Calcium-transporting ATPase (R05C11.3) in Caenorhabditis elegans

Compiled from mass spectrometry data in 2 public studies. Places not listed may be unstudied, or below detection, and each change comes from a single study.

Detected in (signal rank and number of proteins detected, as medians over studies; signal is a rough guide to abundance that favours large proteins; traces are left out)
- L4 larva [no. 980 of 6000 (1 study)]
- whole body [no. 2100 of 5800 (2 studies, 1300 to 2900)]

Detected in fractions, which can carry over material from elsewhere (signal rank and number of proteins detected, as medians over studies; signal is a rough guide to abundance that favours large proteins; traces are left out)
- L4 larva, mitochondria [no. 660 of 5900 (1 study)]